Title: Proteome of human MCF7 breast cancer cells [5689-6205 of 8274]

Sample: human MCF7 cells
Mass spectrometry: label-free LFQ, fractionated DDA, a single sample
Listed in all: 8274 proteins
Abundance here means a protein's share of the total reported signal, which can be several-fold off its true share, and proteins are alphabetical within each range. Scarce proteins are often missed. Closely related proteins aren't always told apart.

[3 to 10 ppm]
A8K7W3 Protein SGT1 homolog
A8K8U3 Calcium-transporting ATPase
ABCB6
ABHD17C
ABL2
ACAD8
ACTR5
ADAP1
ADAR
ADD2
AGO1
AJUBA
ALKBH1
ANAPC10
AP1AR
AP4M1
APAF1
APC
APH1A
APOBEC3F
ARHGAP27
ARHGAP32
ARL15
ARL6IP6
ARSB
ASH1L
ATAT1
ATG101
ATN1
AVEN
AXIN1
B2R8U0 cDNA, FLJ94063, highly similar to Homo sapiens activating transcription factor 7 (ATF7), mRNA
B3GALT6
B3GNT2
B4DH07 Presequence protease, mitochondrial
B4DHM5 Phosphoglycerate kinase
B4DKV4 cDNA FLJ60647, highly similar to Keratin, type II cytoskeletal 6B
B4DLY4 Aconitate hydratase, mitochondrial
B4DN17 Methenyltetrahydrofolate synthase domain-containing protein
B4DVM9 [histone H3]-trimethyl-L-lysine(4) demethylase
B4DZC6 BBSome complex member BBS5
B4DZJ6 cDNA FLJ54706, highly similar to Ubiquitin-associated protein 2-like
B4GAT1
BAG4
BCL7C
BET1L
BICDL2
BLTP2
BMP7
BRCA2
BRD9
C10orf12
C14orf119
C18orf21
C19orf47
C19orf53
C1GALT1
C2orf69
C3orf38
C5AR2
C7orf25
CALCOCO1
CASP3
CASP9
CBFA2T3
CBX4
CCDC174
CCDC186
CCDC91
CCNY
CD46
CD82
CDAN1
CDC20
CDC42EP1
CDCA2
CDK17
CEMIP
CEMIP2
CENPE
CENPT
CENPU
CENPV
CEP152
CEP63
CEP76
CEP78
CHCHD10
CHKB
CHML
CHMP4C
CLK2
CLTCL1
CMTM6
CMTR2
CNOT6
COMMD6
COMMD7
COMTD1
COPRS
CORO2A
COX19
CRACDL
CRADD
CRAT
CRELD1
CRIPT
CRTC1
CTBS
CTNND2
CTSH
CUL9
CWF19L2
CYB5R4
CYSRT1
DCDC2
DDHD2
DENND4A
DEPTOR
DHRS13
DHRSX
DHX34
DHX35
DMAC2
DMAC2L
DMTF1
DMXL1
DNAH1
DNAJC25
DOK1
DPP8
DVL3
DYNC2I2
EAF1
EDRF1
EEIG1
EGR1
EGR3
ELF3
ELOVL5
ELOVL7
ELP6
EMC9
ENGASE
ENOX2
ENTPD5
EOGT
EPDR1
EPHB3
ERCC1
ERICH1
EYA3
FADS1
FAM118A
FAM118B
FAM133B/FAM133A
FAM234B
FANCG
FBXO11
FBXO30
FBXO6
FBXW11
FGD3
FHL1
FLCN
FRMD4A
FRMD6
GATAD1
GCFC2
GMEB1
GOLGA7
GPAT4
GPATCH2
GTF2H5
GTF3C6
GTPBP3
H7C0S8 Argininosuccinate lyase
HAUS4
HEMK2
HERPUD2
HIGD1A
HJURP
HMGXB4
HMOX1
HOOK3
HSD17B8
HSP90AB2P
HSPA12A
HSPG2
ICAM1
ID1
IFI35
IFRD2
IFT81
IGFBP5
IGSF8
ILRUN
ING5
INO80
INPP4A
INPP5F
IRAK4
ITGB2
ITM2B
JAK1
KANK1
KAT6B
KCTD18
KCTD3
KDM1B
KDM4A
KDM4B
KDM5A
KDM6A
KHDRBS3
KIAA0513
KLHDC10
KLHDC3
KLHL22
KRIT1
LARP1B
LENG1
LGALS7
LIPA
LPCAT2
LRP10
LRR1
LYRM4
LYSMD3
MACO1
MAGED4
MAGI1
MAGI3
MALT1
MAN1A1
MAN2A2
MANEAL
MAP3K5
MAPK7
MCL1
MEA1
MED11
MED13L
MED18
MED19
MED30
MEF2D
METTL5
METTL9
MFSD1
MGAT4B
MGAT5
MICAL1
MID1
MINDY3
MIS18A
MISP3
MMACHC
MMP24OS
MNX1
MOSPD2
MPLKIP
MPZL2
MRC2
MSL1
MTERF3
MTF2
MTMR2
MTRR
MUC5B
MZT1
NAA16
NAAA
NAF1
NAGPA
NANP
NARF
NAT1
NEMP1
NEURL4
NFATC3
NFIA
NFU1
NFYA
NFYB
NHEJ1
NHS
NISCH
NKIRAS2
NKTR
NME4
NME7
NMT2
NOL12
NOTCH1
NR2F2
NRF1
NSUN6
NUDT3
NUMBL
OFD1
OGFOD2
OPA3
ORAI1
ORC1
ORC6
ORMDL3
OSBPL2
OSBPL5
OXLD1
PANK2
PARP12
PARS2
PAXIP1
PDK2
PDZD8
PGPEP1
PHAF1
PHF12
PHF20L1
PHYH
PIAS4
PIGX
PIK3C2B
PIK3CA
PLEK2
PLEKHA7
PLEKHH3
PLPP6
PLXND1
PNPLA8
POFUT2
POLB
POM121
POMK
POP5
PPDPF
PPFIA3
PPP2CB
PPP3R1
PPT2
PRDM10
PRDM15
PRKAB2
PRR11
PRR12
PTP4A1
PUS10
PWWP2A
PWWP2B
PXMP4
PYGO2
PYROXD1
RAB17
RAB20
RAB34
RAD1
RAD51
RAD51C
RAPH1
RARG
RASAL2
RBKS
RBMS1
RBMXL1
RBSN
RC3H1
RERE
RESDA1
REST
RET
RGL2
RHBDD1
RIGI
RIPK2
RLF
RNASEH1
RNF169
RPP21
RPP25
RRAS
RRN3
RYBP
SALL1
SARAF
SCAI
SECISBP2
SENP7
SEPHS2
SERPINA3
SETMAR
SFT2D2
SH3BP5
SHANK2
SKA1
SKA3
SLC20A2
SLC25A40
SLC25A44
SLC35A2
SLC35F2
SLC39A1
SLC39A11
SLC67A1
SLC7A6
SLIT1
SMAD5
SMG5
SMIM7
SMPD2
SMURF1
SMURF2
SNAPC1
SNAPC4
SNX21
SNX24
SNX30
SPTY2D1
SRD5A3
SRR
ST7
STAT5B
STIM2
STK25
STX3
STXBP4
STXBP5
SUMF1
SURF1
SUSD2
SYNJ1
TAB2
TAF8
TAX1BP1
TBC1D13
TBP/TBPL2
TEAD3
TEAD4
TEFM
TEX30
THAP11
THBS1
TIGD1
TIMM10B
TLCD1
TMCC1
TMEM120A
TMEM126B
TMEM128
TMEM131
TMEM141
TMEM14C
TMEM168
TMEM184C
TMEM208
TMEM223
TMEM237
TMEM256
TMEM259
TMEM40
TMEM50A
TNFAIP8
TNS3
TRAPPC13
TRIM14
TRIM36
TRIQK
TSPAN13/TSPAN31
TTC13
TTC33
TTL
TUBA4A
TXNDC11
UBALD1
UBE2E1
UBE2F
UBE2G2
UBIAD1
UBR3
UBTD2
ULBP2/RAET1G/RAET1L
UMAD1
UNC93B1
UQCC4
USF2
USP20
USP30
VAMP2
VHL
VPS13B
VRK2
WASHC2C
WBP4
WDR37
WDR45
WDTC1
XRCC3
XYLT2
YBEY
YIPF1
YY2
ZBTB1
ZBTB40
ZBTB8OS
ZC3H12A
ZC3H3
ZC3H6
ZFAND1
ZFAND3
ZMIZ2
ZNF277
ZNF281
ZNF410
ZNF595/ZNF519
ZNF654
ZNF706
ZNFX1